Potassium voltage-gated channel subfamily KQT member 2 (Kcnq2) in Rattus norvegicus

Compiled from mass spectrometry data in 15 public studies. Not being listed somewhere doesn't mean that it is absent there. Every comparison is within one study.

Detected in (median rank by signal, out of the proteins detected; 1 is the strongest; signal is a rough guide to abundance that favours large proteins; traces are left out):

• lateral septum  rank 960 of 3800 (1 study)
• hippocampus  rank 1900 of 5600 (5 studies, 1400 to 3200)
• medial amygdala  rank 1900 of 4500 (1 study)
• brain  rank 2300 of 6100 (2 studies, 2100 to 2500)
• nucleus accumbens  rank 2400 of 5900 (2 studies, 1800 to 3100)
• frontal cortex  rank 2900 of 6700 (1 study)
• spinal cord  rank 2800 of 6000 (2 studies, 2600 to 3100)
• neurointermediate lobe of pituitary  rank 4400 of 7000 (1 study)
• INS-1E cells  rank 5900 of 10000 (1 study)

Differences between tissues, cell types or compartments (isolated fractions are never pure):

• Rattus norvegicus INS-1E cells; membrane fraction vs total lysate: 1.7× higher (n=3)
• Rattus norvegicus INS-1E cells; nucleus vs total lysate: 2.1× higher (n=3)